## LDBPK_050360 – ATP-dependent RNA helicase eIF4A, Leishmania donovani

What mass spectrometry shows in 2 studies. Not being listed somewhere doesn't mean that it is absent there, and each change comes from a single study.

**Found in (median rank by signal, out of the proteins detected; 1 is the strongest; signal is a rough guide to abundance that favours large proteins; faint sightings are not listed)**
- cultured cells | rank 1500 of 5800 (2 studies, 1500 to 1600)

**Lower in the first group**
- Leishmania donovani ornithine decarboxylase deletion (del-odc) promastigotes; 24 h putrescine starvation vs putrescine-supplemented 0 h: 1.4x (n=3)
- Leishmania donovani ornithine decarboxylase deletion (del-odc) promastigotes; 48 h putrescine starvation vs putrescine-supplemented 0 h: 1.5x (n=3)